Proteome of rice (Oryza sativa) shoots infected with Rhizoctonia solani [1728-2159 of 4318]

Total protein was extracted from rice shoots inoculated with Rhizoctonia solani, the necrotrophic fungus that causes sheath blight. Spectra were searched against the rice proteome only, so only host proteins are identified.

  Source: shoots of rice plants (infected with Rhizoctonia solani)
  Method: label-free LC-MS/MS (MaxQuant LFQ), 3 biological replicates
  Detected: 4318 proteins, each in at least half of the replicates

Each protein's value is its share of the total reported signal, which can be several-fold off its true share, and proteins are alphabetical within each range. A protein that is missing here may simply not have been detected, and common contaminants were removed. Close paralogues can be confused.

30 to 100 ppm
  1-aminocyclopropane-1-carboxylate oxidase 1 (ACO1) [Q0J1C1]
  Anthranilate synthase alpha subunit 2, chloroplastic (ASA2) [Q9XJ29]
  Beta-glucosidase 12 (BGLU12) [Q7XKV4]
  Beta-glucosidase 28 (BGLU28) [Q7EXZ4]
  BURP domain-containing protein 3 (BURP3) [Q942D4]
  Probable cinnamyl alcohol dehydrogenase 3 (CAD3) [Q337Y2]
  Cyclin-dependent kinase F-1 (CDKF-1) [Q5Z754]
  Protein CHLOROPLAST ENHANCING STRESS TOLERANCE, chloroplastic (CEST) [Q5VQK9]
  UDP-glycosyltransferase CGT (CGT) [Q5VMI0]
  Calmodulin-like protein 1 (CML1) [Q8S1Y9]
  Calcium-dependent protein kinase 15 (CPK15) [Q6I587]
  Calcium-dependent protein kinase 20 (CPK20) [Q84SL0]
  COP9 signalosome complex subunit 6 (CSN6) [Q6ZKM2]
  Cyclase-like protein 1 (CYL1) [Q6ZIF9]
  Flavonoid 3'-monooxygenase CYP75B4 (CYP75B4) [Q8LM92]
  Eukaryotic translation initiation factor 6 (EIF6) [Q8GVF5]
  Flap endonuclease 1-A (FEN1A) [Q9SXQ6]
  ATP-dependent zinc metalloprotease FTSH 5, mitochondrial (FTSH5/FTSH4) [Q8LQJ8]
  Starch synthase, chloroplastic/amyloplastic (GBSSII) [Q8GTK0]
  Germin-like protein 1-1 (GER4) [Q7F731]
  Peroxisomal (S)-2-hydroxy-acid oxidase GLO4 (GLO4) [Q8H3I4]
  Endoglucanase 10 (GLU2) [Q84R49]
  Glutaredoxin-C8 (GRXC8) [Q0DAE4]
  Monothiol glutaredoxin-S11 (GRXS11) [Q0IWL9]
  Probable DNA gyrase subunit A, chloroplastic/mitochondrial (GYRA) [Q7XZF7]
  Methylthioribose-1-phosphate isomerase (IDI2) [Q0ITU1]
  IAA-amino acid hydrolase ILR1-like 7 (ILL7) [Q8H3C9]
  Plant intracellular Ras-group-related LRR protein 4 (IRL4) [Q6Z8P4]
  4-diphosphocytidyl-2-C-methyl-D-erythritol kinase, chloroplastic (ISPE) [Q8S2G0]
  4-hydroxy-3-methylbut-2-enyl diphosphate reductase, chloroplastic (ISPH) [Q6AVG6]
  Expressed protein (LOC_Os03g02270) [Q10SR2]
  COP9 signalosome complex subunit 1, putative, expressed (LOC_Os03g02540) [Q10SN3]
  Os03g0119300 protein (LOC_Os03g02750) [Q8H047]
  non-specific serine/threonine protein kinase (LOC_Os03g04050) [Q10S67]
  Os03g0151900 protein (LOC_Os03g05740) [Q10RN9]
  Expressed protein (LOC_Os03g06230) [Q10RI6]
  Os03g0200800 protein (LOC_Os03g10370) [Q10QD5]
  3-ketoacyl-CoA synthase (LOC_Os03g12030) [Q10PV5]
  ABC transporter family protein, putative, expressed (LOC_Os03g17180) [Q10N72]
  ATP-dependent Clp protease proteolytic subunit (LOC_Os03g19510) [Q50LH5]
  Enoyl-CoA hydratase/isomerase family protein, expressed (LOC_Os03g19680) [Q10MF8]
  RNA helicase (LOC_Os03g19960) [Q10MC6]
  ATP-dependent transporter ycf16, putative, expressed (LOC_Os03g21490) [Q10LW5]
  Novel plant SNARE 11, putative, expressed (LOC_Os03g25390) [Q10KU8]
  Trafficking protein particle complex subunit (LOC_Os03g28400) [Q8GRK9]
  Ubiquinone biosynthesis protein (LOC_Os03g29180) [Q7Y0E6]
  Inositol-1-monophosphatase (LOC_Os03g39000) [Q6F2U7]
  Cell division protein ftsZ, putative, expressed (LOC_Os03g44420) [Q10G26]
  Expressed protein (LOC_Os03g44560) [Q10G12]
  Os03g0687000 protein (LOC_Os03g48180) [Q6AVV6]
  Emp24/gp25L/p24 family protein, expressed (LOC_Os03g53310) [Q84MP2]
  Cucumisin-like serine protease, putative, expressed (LOC_Os03g55350) [Q94H95]
  Os03g0811700 protein (LOC_Os03g59710) [Q7XZG6]
  ADP-ribosylation factor (LOC_Os03g59740) [Q7XZG0]
  Multiple inositol polyphosphate phosphatase 1 (LOC_Os03g60370) [Q84TX6]
  NEDD8-activating enzyme E1 regulatory subunit (LOC_Os03g60550) [Q84T99]
  Os03g0831800 protein (LOC_Os03g61630) [Q851A2]
  Harpin-induced protein 1 containing protein, expressed (LOC_Os03g62010) [Q75LJ9]
  Receptor-like serine/threonine-protein kinase (LOC_Os03g62180) [Q851M7]
  Expressed protein (LOC_Os03g62420) [Q6AVR1]
  Os03g0856400 protein (LOC_Os03g63940) [Q84M80]
  Os10g0115600 protein (LOC_Os10g02630) [Q33BE1]
  Os10g0151800 protein (LOC_Os10g06130) [Q33B10]
  Os10g0154000 protein (LOC_Os10g06540) [Q33B02]
  Os10g0190000 protein (LOC_Os10g11260) [Q33AD8]
  Os10g0321700 protein (LOC_Os10g17454) [Q109W0]
  Os10g0346600 protein (LOC_Os10g20630) [Q339K4]
  Anther ethylene-upregulated protein ER1, putative, expressed (LOC_Os10g22950) [Q339A6]
  NAD(P)H-hydrate epimerase (LOC_Os10g23120) [Q338Z4]
  non-specific serine/threonine protein kinase (LOC_Os10g29620) [Q337X4]
  Methyltransferase (LOC_Os10g33720) [Q9AV02]
  Nascent polypeptide-associated complex subunit beta (LOC_Os10g34180) [Q8LNW1]
  Os10g0488100 protein (LOC_Os10g34670) [Q7XD74]
  Hydroxyproline-rich glycoprotein family protein, putative, expressed (LOC_Os10g35250) [Q8LNU2]
  Os10g0503800 protein (LOC_Os10g36000) [Q337E7]
  Cys/Met metabolism PLP-dependent enzyme family protein, expressed (LOC_Os10g37340) [Q7XCS3]
  Os10g0520600 protein (LOC_Os10g37630) [Q9FWC4]
  Os10g0563000 protein (LOC_Os10g41340) [Q336S3]
  KH domain-containing protein, putative, expressed (LOC_Os10g41440) [Q7XC34]
  Dynamin-related protein 1C, putative, expressed (LOC_Os10g41820) [Q7XBZ9]
  non-specific serine/threonine protein kinase (LOC_Os10g42110) [Q8S7N5]
  NADH dehydrogenase [ubiquinone] 1 alpha subcomplex subunit 12 (LOC_Os10g42840) [Q7XBT1]
  Os11g0104050 protein (LOC_Os11g01300) [Q2RBP5]
  Dirigent protein (LOC_Os11g07680) [Q53NP7]
  Transmembrane 9 superfamily member (LOC_Os11g07910) [Q2R9Q8]
  Aspartic proteinase Asp1 (LOC_Os11g08100) [Q53NE7]
  Os11g0242400 protein (LOC_Os11g13850) [Q53N80]
  GDA1/CD39 family protein, expressed (LOC_Os11g25260) [Q53KM3]
  Ubiquitin-like 1-activating enzyme E1A (LOC_Os11g30410) [Q2R3X8]
  KE2 family protein, expressed (LOC_Os11g36050) [Q2R2E8]
  H/ACA ribonucleoprotein complex subunit (LOC_Os11g37080) [Q2R242]
  Glycoside hydrolase family 28 protein, putative, expressed (LOC_Os11g43750) [Q2R052]
  NB-ARC domain containing protein, expressed (LOC_Os11g45050) [Q2QZS0]
  Mitochondrial carrier protein, expressed (LOC_Os11g48040) [Q2QZ12]
  Ethanolamine-phosphate cytidylyltransferase (LOC_Os12g02820) [Q2QYF8]
  FHA domain containing protein, expressed (LOC_Os12g03070) [Q2QYD1]
  non-reducing end alpha-L-arabinofuranosidase (LOC_Os12g03470) [Q2QY88]
  Long-chain-fatty-acid--CoA ligase (LOC_Os12g04990) [Q2QXT1]
  ACT domain-containing protein ACR (LOC_Os12g05650) [Q2QXL3]
  Os12g0165000 protein (LOC_Os12g06810) [Q2QX93]
  DNA-binding protein, putative, expressed (LOC_Os12g07260) [Q2QX42]
  Transmembrane 9 superfamily member (LOC_Os12g07670) [Q2QWZ9]
  non-specific serine/threonine protein kinase (LOC_Os12g10740) [Q2QW32]
  Os12g0407500 protein (LOC_Os12g21890) [Q2QT46]
  phenylalanine--tRNA ligase (LOC_Os12g34860) [Q2QPD4]
  HIPL1 protein, putative, expressed (LOC_Os12g44230) [Q2QLJ8]
  Os12g0641500 protein (LOC_Os12g44390) [Q2QLI0]
  Probable cytokinin riboside 5'-monophosphate phosphoribohydrolase LOGL7 (LOGL7) [Q5TKP8]
  U6 snRNA-associated Sm-like protein LSm8 (LSM8) [Q5TKF9]
  Protein mago nashi homolog 2 (MAGO2/MAGO1) [P49030]
  Mitogen-activated protein kinase kinase 1 (MKK1) [Q5QN75]
  Membrane steroid-binding protein 2 (MSBP2) [Q9FVZ9]
  Peptide methionine sulfoxide reductase A2-1 (MSRA2-1) [Q7XUP7]
  Peptide methionine sulfoxide reductase B3, chloroplastic (MSRB3) [Q6AUK5]
  Cytochrome b (MT-CYB) [P0C524]
  Probable protein NAP1 (NAP1) [Q6ZBH9]
  Bifunctional nitrilase/nitrile hydratase NIT4 (NIT4) [Q6H849]
  Outer envelope protein 80, chloroplastic (OEP80) [Q6H7M7]
  Os01g0101200 protein (Os01g0101200) [B7EWK0]
  Prolyl endopeptidase (Os01g0108200) [Q658B2]
  Os01g0133400 protein (Os01g0133400) [Q0JQX6]
  Os01g0191100 protein (Os01g0191100) [Q5SNH7]
  Os01g0210600 protein (Os01g0210600) [Q9LE07]
  Os01g0217800 protein (Os01g0217800) [Q0JPK7]
  Reticulon-like protein (Os01g0226300) [Q0JPF1]
  aminodeoxychorismate lyase (Os01g0238500) [Q5NAM3]
  Os01g0250900 protein (Os01g0250900) [Q5NBD6]
  soluble epoxide hydrolase (Os01g0255000) [Q9S7P1]
  Probable U6 snRNA-associated Sm-like protein LSm4 (Os01g0256900) [Q9LGE6]
  ATP-dependent Clp protease proteolytic subunit (Os01g0271400) [Q0JNQ7]
  Os01g0276200 protein (Os01g0276200) [A0A0P0V1K5]
  Glucosidase 2 subunit beta (Os01g0276800) [Q5NBP9]
  Coatomer subunit beta-2 (Os01g0281400) [Q0JNK5]
  Peptidyl-prolyl cis-trans isomerase (Os01g0284700) [A0A0P0V1A9]
  Putative L-cysteine desulfhydrase 1 (Os01g0290100) [Q9LGZ2]
  Os01g0296700 protein (Os01g0296700) [Q0JNF8]
  Os01g0300600 protein (Os01g0300600) [A0A0P0V1K7]
  Os01g0317800 protein (Os01g0317800) [Q94D81]
  Os01g0510600 protein (Os01g0510600) [Q8LRH2]
  DEAD-box ATP-dependent RNA helicase 40 (Os01g0549400) [Q5JKF2]
  Os01g0565600 protein (Os01g0565600) [Q656U1]
  Os01g0574600 protein (Os01g0574600) [Q656T5]
  Os01g0613300 protein (Os01g0613300) [Q0JLA3]
  Uroporphyrinogen decarboxylase 1, chloroplastic (Os01g0622300) [Q9AXB0]
  Os01g0717700 protein (Os01g0717700) [Q942G1]
  Os01g0732100 protein (Os01g0732100) [A0A0P0V7T1]
  Large ribosomal subunit protein uL13c (Os01g0749200) [Q94J17]
  Os01g0756600 protein (Os01g0756600) [Q8S0T6]
  Os01g0763300 protein (Os01g0763300) [Q5JMG1]
  ubiquitinyl hydrolase 1 (Os01g0771400) [A0A0P0V8R4]
  Cysteine proteinase inhibitor 1 (Os01g0803200) [P09229]
  Os01g0819900 protein (Os01g0819900) [Q5QLZ5]
  Probable mannose-1-phosphate guanylyltransferase 2 (Os01g0847200/Os03g0268400/Os08g0237200) [Q941T9]
  Os01g0849000 protein (Os01g0849000) [A0A0P0VAH1]
  Uricase (Os01g0865100) [Q94CU3]
  Os01g0866300 protein (Os01g0866300) [Q5N9F2]
  Os01g0878800 protein (Os01g0878800) [Q0JH82]
  aspartate kinase (Os01g0927900) [Q5JK18]
  Os01g0928100 protein (Os01g0928100) [Q5JK43]
  Os01g0937100 protein (Os01g0937100) [Q8S1V0]
  Pyrroline-5-carboxylate reductase (Os01g0948400) [Q8GT01]
  Ubiquitin-fold modifier 1 (Os01g0962400) [Q94DM8]
  Thioredoxin Y, chloroplastic (Os01g0963400) [Q5JMR9]
  Os01g0964133 protein (Os01g0964133) [Q94DL4]
  Os02g0122500 protein (Os02g0122500) [Q6Z728]
  Os02g0126600 protein (Os02g0126600) [Q6Z2M6]
  Chorismate mutase (Os02g0180500) [Q6H819]
  Os02g0203700 protein (Os02g0203700) [Q6Z6E6]
  Beta-galactosidase 4 (Os02g0219200) [Q6Z6K4]
  Os02g0219800 protein (Os02g0219800) [Q6Z6K0]
  Reticulon-like protein (Os02g0265900) [Q6ETX5]
  Os02g0308800 protein (Os02g0308800) [Q6Z0V9]
  7-dehydrocholesterol reductase (Os02g0465400) [Q6K4V9]
  Os02g0469600 protein (Os02g0469600) [Q6K7A3]
  Os02g0504500 protein (Os02g0504500) [Q6K653]
  Os02g0528200 protein (Os02g0528200) [A0A0N7KFE7]
  Os02g0530100 protein (Os02g0530100) [A0A0P0VJT1]
  Os02g0589000 protein (Os02g0589000) [Q6YY42]
  Os02g0596000 protein (Os02g0596000) [Q6ZI49]
  Os02g0596500 protein (Os02g0596500) [A0A0P0VL75]
  Os02g0612900 protein (Os02g0612900) [Q6K623]
  Os02g0638300 protein (Os02g0638300) [Q6H5V4]
  Os02g0653800 protein (Os02g0653800) [Q6H8G2]
  3-isopropylmalate dehydratase (Os02g0655300) [Q6H6I1]
  Os02g0664100 protein (Os02g0664100) [A0A0P0VMS9]
  Os02g0690700 protein (Os02g0690700) [Q6ZGX8]
  Clustered mitochondria protein homolog (Os02g0717400) [Q6ZGV8]
  Os02g0722800 protein (Os02g0722800) [Q6Z5M6]
  Os02g0729400 protein (Os02g0729400) [A0A0N7KG12]
  peptidylprolyl isomerase (Os02g0751600) [Q6Z8J5]
  Os02g0757900 protein (Os02g0757900) [Q6Z7V4]
  Os02g0760500 protein (Os02g0760500) [Q6K8D2]
  Os02g0761200 protein (Os02g0761200) [Q6Z6H7]
  Os02g0761400 protein (Os02g0761400) [A0A0P0VPR8]
  4-hydroxy-4-methyl-2-oxoglutarate aldolase (Os02g0762100) [Q6Z6G8]
  Os02g0767700 protein (Os02g0767700) [Q6Z302]
  Os02g0804500 protein (Os02g0804500) [Q6K850]
  Os02g0805600 protein (Os02g0805600) [Q6K840]
  Os02g0815300 protein (Os02g0815300) [A0A0P0VR55]
  Os02g0818000 protein (Os02g0818000) [A0A0P0VRK8]
  Peroxidase (Os02g0833900) [Q6EP33]
  Os03g0143300 protein (Os03g0143300) [A0A0N7KGK1]
  Os03g0151600 protein (Os03g0151600) [Q0DV39]
  Probable lipoxygenase 6 (Os03g0179900) [Q8H016]
  superoxide dismutase (Os03g0219200) [Q0DTX5]
  U2 small nuclear ribonucleoprotein B'' (Os03g0298800) [Q10MR0]
  Os03g0344100 protein (Os03g0344100) [Q0DRZ2]
  Probable nucleoredoxin 1-1 (Os03g0405500) [Q7Y0E8]
  Cysteine proteinase inhibitor 8 (Os03g0429000) [Q10J94]
  Os03g0598900 protein (Os03g0598900) [Q8H8S2]
  Os03g0625700 protein (Os03g0625700) [Q0DQ78]
  Os03g0686300 protein (Os03g0686300) [A0A0P0W1J8]
  Tetratricopeptide repeat protein 38 (Os03g0689900) [A0A0P0W2C1]
  Protein CASP (Os03g0710900) [A0A0N7KHX3]
  Os03g0721200 protein (Os03g0721200) [Q0DP22]
  Os03g0750700 protein (Os03g0750700) [Q0DNI8]
  Os03g0859700 protein (Os03g0859700) [C7J056]
  Elongation factor (Os04g0118400) [Q7XTK1]
  Probable inactive methyltransferase Os04g0175900 (Os04g0175900) [Q7XXD4]
  Os04g0253000 protein (Os04g0253000) [B7EMI6]
  Amine oxidase (Os04g0269600) [A0A0P0W8B2]
  Os04g0270200 protein (Os04g0270200) [Q7XWV6]
  Os04g0303900 protein (Os04g0303900) [Q0JEB0]
  Glycosyltransferase (Os04g0305700) [Q7XVP1]
  Os04g0310500 protein (Os04g0310500) [B7E914]
  Os04g0337201 protein (Os04g0337201) [A0A0P0W8L8]
  Os04g0359100 protein (Os04g0359100) [Q7XMU7]
  COP9 signalosome complex subunit 8 (Os04g0428900) [Q0JD68]
  Protein phosphatase methylesterase 1 (Os04g0443500) [Q0JCY4]
  3-oxoacyl-[acyl-carrier-protein] synthase (Os04g0445700) [Q0JCW9]
  Glutathione hydrolase (Os04g0457500) [A0A0P0WAX0]
  30S ribosomal protein 3, chloroplastic (Os04g0461100) [Q7XUV4]
  glycerophosphodiester phosphodiesterase (Os04g0472300) [Q7XR26]
  Os04g0482800 protein (Os04g0482800) [Q0JCA4]
  Os04g0487200 protein (Os04g0487200) [Q7XUF9]
  Os04g0497600 protein (Os04g0497600) [Q7XQH8]
  ATP-dependent Clp protease proteolytic subunit (Os04g0525600) [Q7XKK0]
  Os04g0527800 protein (Os04g0527800) [Q7XKI6]
  Os04g0530700 protein (Os04g0530700) [Q7X7M4]
  Os04g0534400 protein (Os04g0534400) [Q0JBF7]
  Os04g0538166 protein (Os04g0538166) [A0A0N7KJF4]
  Os04g0545600 protein (Os04g0545600) [Q0JBA5]
  acetylglutamate kinase (Os04g0550500) [Q7XU28]
  Methyltransferase (Os04g0570800) [Q7XU42]
  AT-hook motif nuclear-localized protein (Os04g0589900) [Q7XLZ6]
  alpha-1,2-Mannosidase (Os04g0606400) [A0A0P0WEF4]
  Os04g0611267 protein (Os04g0611267) [A0A0P0WEK4]
  Os04g0620066 protein (Os04g0620066) [A0A0P0WF03]
  beta-ketoacyl-[acyl-carrier-protein] synthase III (Os04g0643300) [Q0J9M3]
  Os04g0665800 protein (Os04g0665800) [Q84P62]
  Exocyst subunit Exo70 family protein (Os04g0685600) [A0A0N7KJY7]
  Os04g0691800 protein (Os04g0691800) [Q7XKA3]
  phosphoribosylformylglycinamidine synthase (Os05g0104650) [B9FM04]
  Os05g0105100 protein (Os05g0105100) [Q75M17]
  Os05g0111200 protein (Os05g0111200) [Q65XV6]
  acetylornithine transaminase (Os05g0129100) [A0A0P0WHN0]
  DNA-directed RNA polymerase subunit (Os05g0151000) [A0A0P0WI29]
  Thioredoxin H4-2 (Os05g0169000) [Q0DKF1]
  Guanosine nucleotide diphosphate dissociation inhibitor (Os05g0304400) [Q0DJB7]
  Small nuclear ribonucleoprotein Sm D2 (Os05g0314100) [Q5WMV0]
  Os05g0345100 protein (Os05g0345100) [A0A0P0WL29]
  Os05g0358400 protein (Os05g0358400) [Q6L483]
  Ferrochelatase-2, chloroplastic (Os05g0361200) [Q0DIV0]
  Os05g0386900 protein (Os05g0386900) [Q60E67]
  Os05g0402800 protein (Os05g0402800) [A0A0P0WM50]
  Os05g0437300 protein (Os05g0437300) [Q0DHV7]
  peptidylprolyl isomerase (Os05g0458100) [Q65XG1]
  Os05g0460000 protein (Os05g0460000) [Q6L509]
  Os05g0463600 protein (Os05g0463600) [A0A0P0WNI6]
  Os05g0490700 protein (Os05g0490700) [Q6F322]
  Large ribosomal subunit protein eL43y (Os05g0557000/Os01g0679700) [P0DKK2]
  Os05g0557200 protein (Os05g0557200) [Q6I605]
  Os05g0583100 protein (Os05g0583100) [Q0DFL5]
  Os05g0590000 protein (Os05g0590000) [Q6I5E1]
  Os05g0592500 protein (Os05g0592500) [Q6L4R9]
  Dihydrolipoamide acetyltransferase component of pyruvate dehydrogenase complex (Os06g0105400) [Q5VS73]
  Os06g0112100 protein (Os06g0112100) [Q5VRZ8]
  Os06g0113150 protein (Os06g0113150) [A0A0P0WRG1]
  60S ribosomal protein L13 (Os06g0115500) [Q9LWS2]
  Os06g0132400 protein (Os06g0132400) [Q0DEV8]
  Os06g0136000 protein (Os06g0136000) [Q5VNU2]
  phosphopyruvate hydratase (Os06g0136600) [Q5VNT9]
  NAD(+) diphosphatase (Os06g0141166) [Q5VSC2]
  AP-1 complex subunit gamma (Os06g0167100) [Q5WAB3]
  Glutathione peroxidase (Os06g0185900) [B7FAE9]
  Os06g0192100 protein (Os06g0192100) [A0A0P0WU30]
  Os06g0219600 protein (Os06g0219600) [Q67X81]
  Defective in cullin neddylation protein (Os06g0233400) [Q67UK2]
  Alpha-mannosidase (Os06g0245700) [A0A0P0WUK6]
  Glucose-6-phosphate isomerase, cytosolic B (Os06g0256500) [P42863]
  Os06g0305200 protein (Os06g0305200) [Q5Z4E0]
  Os06g0306600 protein (Os06g0306600) [Q5Z4C9]
  Selenoprotein O (Os06g0320700) [Q5ZA96]
  Os06g0326500 protein (Os06g0326500) [Q69T76]
  Os06g0472400 protein (Os06g0472400) [A0A0P0WWK3]
  Acetyltransferase component of pyruvate dehydrogenase complex (Os06g0499900) [Q654L9]
  Reticulon-like protein (Os06g0503400) [Q656J2]
  cysteine synthase (Os06g0564500) [Q5Z8Y9]
  D-3-phosphoglycerate dehydrogenase (Os06g0655100) [A0A0P0WZL3]
  Phosphoglycerate kinase (Os06g0668200) [Q655T1]
  Probable alpha-glucosidase Os06g0675700 (Os06g0675700) [Q653V7]
  Os06g0678800 protein (Os06g0678800) [Q655H5]
  Peroxidase (Os06g0681600) [Q653X4]
  Os06g0683200 protein (Os06g0683200) [Q653V9]
  Os06g0687800 protein (Os06g0687800) [Q653F5]
  Os06g0702500 protein (Os06g0702500) [Q5Z8W3]
  Os06g0712200 protein (Os06g0712200) [Q5Z802]
  Os06g0712400 protein (Os06g0712400) [Q5Z800]
  Os06g0714200 protein (Os06g0714200) [Q5Z7T2]
  Purple acid phosphatase (Os07g0111600) [Q8H5T7]
  Os07g0123700 protein (Os07g0123700) [A0A0P0X1Z2]
  Os07g0124900 protein (Os07g0124900) [Q84J76]
  non-specific serine/threonine protein kinase (Os07g0134200) [Q6ZLK5]
  non-specific serine/threonine protein kinase (Os07g0145400) [Q7EYF8]
  Os07g0162400 protein (Os07g0162400) [Q8GSJ3]
  E2 ubiquitin-conjugating enzyme (Os07g0166800) [Q7XIC8]
  Os07g0187700 protein (Os07g0187700) [Q6Z4F3]
  Os07g0204500 protein (Os07g0204500) [Q7XB62]
  Cytochrome b-c1 complex subunit 7 (Os07g0205000) [B9FW35]
  Os07g0239400 protein (Os07g0239400) [Q7XHP7]
  Os07g0264100 protein (Os07g0264100) [Q0D7C9]
  Os07g0418000 protein (Os07g0418000) [Q8LHV5]
  Beta-ureidopropionase (Os07g0485100) [Q8H530]
  ATP synthase subunit delta', mitochondrial (Os07g0495200) [Q8GTK7]
  Os07g0510900 protein (Os07g0510900) [A0A0P0X6G8]
  Os07g0557700 protein (Os07g0557700) [Q6Z418]
  Os07g0564700 protein (Os07g0564700) [A0A0P0X7K0]
  Os07g0585000 protein (Os07g0585000) [Q8H5M0]
  Os07g0586500 protein (Os07g0586500) [Q0D529]
  Os07g0597100 protein (Os07g0597100) [A0A0P0X8N3]
  PHD finger protein ALFIN-LIKE 9 (Os07g0608400) [Q6YTY3]
  Small ribosomal subunit protein uS2 (Os07g0616600) [Q8H3I3]
  Os07g0620300 protein (Os07g0620300) [Q7XI39]
  Pectin acetylesterase (Os07g0634600) [Q69UW6]
  Os07g0645000 protein (Os07g0645000) [Q8LI99]
  Carboxypeptidase (Os07g0656900) [Q0D401]
  Os07g0671800 protein (Os07g0671800) [A0A0P0XAA0]
  Probable adenylate kinase 2, chloroplastic (Os08g0109300) [Q6ZC69]
  COP9 signalosome complex subunit 3 (Os08g0119000) [Q6ZJ47]
  NADH:ubiquinone reductase (non-electrogenic) (Os08g0141400) [Q6YZ09]
  tyrosine--tRNA ligase (Os08g0150800) [Q84PX0]
  Os08g0156700 protein (Os08g0156700) [Q6ZD98]
  NADH dehydrogenase [ubiquinone] iron-sulfur protein 6, mitochondrial (Os08g0161700) [Q84SD6]
  Os08g0177700 protein (Os08g0177700) [A0A0P0XCL4]
  Os08g0190200 protein (Os08g0190200) [A0A0P0XCP2]
  phosphoribosylamine--glycine ligase (Os08g0191200) [Q6YZX5]
  Os08g0206600 protein (Os08g0206600) [Q6ZKK5]
  Os08g0243900 protein (Os08g0243900) [Q6Z0T9]
  Os08g0244500 protein (Os08g0244500) [A0A0P0XDW1]
  Os08g0248900 protein (Os08g0248900) [Q6YW27]
  Os08g0359000 protein (Os08g0359000) [Q6YZK5]
  Os08g0407200 protein (Os08g0407200) [Q6Z9X3]
  Os08g0430700 protein (Os08g0430700) [Q6ZKB8]
  Os08g0434100 protein (Os08g0434100) [Q9FEG7]
  Os08g0439100 protein (Os08g0439100) [Q6Z9J1]
  Os08g0455800 protein (Os08g0455800) [Q6Z0R0]
  Protein transport protein SEC23 (Os08g0474700) [Q6ZDG9]
  Os08g0512500 protein (Os08g0512500) [Q6Z8N7]
  Os08g0525700 protein (Os08g0525700) [Q84QV5]
  Os08g0526300 protein (Os08g0526300) [Q7F1E4]
  Os08g0543600 protein (Os08g0543600) [Q6ZBI5]
  Os08g0550100 protein (Os08g0550100) [Q6ZJI3]
  Os08g0554000 protein (Os08g0554000) [Q6Z3F7]
  Os08g0564100 protein (Os08g0564100) [Q84ZB2]
  Os09g0110400 protein (Os09g0110400) [Q6YX88]
  non-specific serine/threonine protein kinase (Os09g0123300) [Q6K270]
  Os09g0248100 protein (Os09g0248100) [Q6K489]
  Ferredoxin-thioredoxin reductase catalytic chain, chloroplastic (Os09g0249900) [Q6K471]
  Os09g0279400 protein (Os09g0279400) [Q6H444]
  Os09g0346700 protein (Os09g0346700) [Q6ES98]
  leucine--tRNA ligase (Os09g0378300) [Q6H4P7]
  Os09g0408000 protein (Os09g0408000) [A0A0P0XM03]
  Photosystem I reaction center subunit V, chloroplastic (Os09g0481200) [A0A0P0XNM8]
  Os09g0487600 protein (Os09g0487600) [A0A0P0XNS4]
  Os09g0498500 protein (Os09g0498500) [A0A0P0XPG5]
  glucan endo-1,3-beta-D-glucosidase (Os09g0502200) [Q0J0Q3]
  Os09g0513000 protein (Os09g0513000) [Q69IN8]
  Os09g0529900 protein (Os09g0529900) [Q69NF8]
  Os09g0538000 protein (Os09g0538000) [Q69JF3]
  Os09g0538800 protein (Os09g0538800) [Q69JE2]
  Os09g0556200 protein (Os09g0556200) [A3C1D8]
  Ubiquitin-fold modifier-conjugating enzyme 1 (Os10g0205200) [Q8S625]
  Alanine aminotransferase 2 (Os10g0390500) [A0A0P0XUE4]
  Os10g0443200 protein (Os10g0443200) [Q0IXE8]
  Os10g0576000 protein (Os10g0576000) [Q0IVE4]
  Os11g0153600 protein (Os11g0153600) [A0A0P0XZ68]
  Os11g0291000 protein (Os11g0291000) [A0A0P0Y1K3]
  Os11g0673200 protein (Os11g0673200) [A0A0P0Y573]
  Nucleoporin autopeptidase (Os12g0165900) [B9GC17]
  OSJNBa0029H02.25 protein (OSJNBa0029H02.25) [Q0JBZ3]
  GrpE protein homolog (OSJNBa0084A10.6) [Q7XQP9]
  NADPH oxidoreductase (OsNADPH-1) [Q7XUK3]
  Os01g0168300 protein (P0028E10.18) [Q9AS74]
  Os07g0105600 protein (P0617C02.114) [Q8L472]
  Os07g0674400 protein (P0618H09.12) [Q6ZDW8]
  Os01g0367100 protein (P0784G04.3) [Q5JJM6]
  Proteasome subunit alpha type-2 (PAB1) [Q10KF0]
  Proteasome subunit alpha type-7-B (PAD1) [Q0J006]
  Protein disulfide isomerase-like 5-4 (PDIL5-4) [Q69SA9]
  Phototropin-2 (PHOT2) [Q9ST27]
  protein-L-isoaspartate(D-aspartate) O-methyltransferase (PIMT1) [Q6ZJ17]
  Alpha-dioxygenase PIOX (PIOX) [Q2QRV3]
  DEAD-box ATP-dependent RNA helicase 37 (PL10A) [Q75HJ0]
  Phosphoenolpyruvate/phosphate translocator 1, chloroplastic (PPT1) [Q69VR7]
  Peroxidase (prx4) [Q9LDL0]
  Photosystem II 22 kDa protein 2, chloroplastic (PSBS2) [Q0J8R9]
  Aspartate carbamoyltransferase, chloroplastic (PYRB) [Q9LD61]
  Guanine nucleotide-binding protein subunit beta (RGB1) [Q40687]
  Large ribosomal subunit protein uL18c (RPL18) [Q8SAY0]
  Large ribosomal subunit protein bL27c (RPL27) [O65037]
  DNA-directed RNA polymerase subunit alpha (rpoA) [P0C500]
  Small ribosomal subunit protein uS4c (rps4) [P0C488]
  Serine/threonine-protein kinase SAPK7 (SAPK7) [Q7XQP4]
  Succinate dehydrogenase subunit 6, mitochondrial (SDH6) [Q6ZCC4]
  LRR receptor kinase SERK2 (SERK2) [Q7XV05]
  Soluble starch synthase 1, chloroplastic/amyloplastic (SS1) [Q0DEC8]
  Dolichyl-diphosphooligosaccharide--protein glycosyltransferase subunit STT3A (STT3A) [Q6F2Z1]
  Sucrose synthase 4 (SUS4) [Q10LP5]
  Bidirectional sugar transporter SWEET1a (SWEET1A) [Q8RZQ8]
  26S proteasome regulatory subunit 6A homolog (TBP1) [P46465]
  Protein TIC 62, chloroplastic (TIC62) [Q10A77]
  Mitochondrial import inner membrane translocase subunit Tim9 (TIM9) [Q9XGX7]
  Transportin-1 (TRN1) [B9FDR3]
  Trafficking protein particle complex II-specific subunit 130 homolog (TRS130) [Q2QNU0]
  Tubulin beta-3 chain (TUBB3) [Q40665]
  Probable (S)-ureidoglycine aminohydrolase (UGLYAH) [Q7F1K9]
  Malvidin galactosylase UGT88C3 (UGT88C3) [A3BK75]
  Urease accessory protein G (UREG) [Q6AUF3]
  Mitochondrial outer membrane protein porin 6 (VDAC6) [Q10S27]
  Vacuolar-processing enzyme beta-isozyme 1 (VPE1) [Q84LM2]
  GDSL esterase/lipase WDL1 (WDL1) [Q7XXR3]
  Probable xylan O-acetyltransferase 11 (XOAT11) [Q10BH4]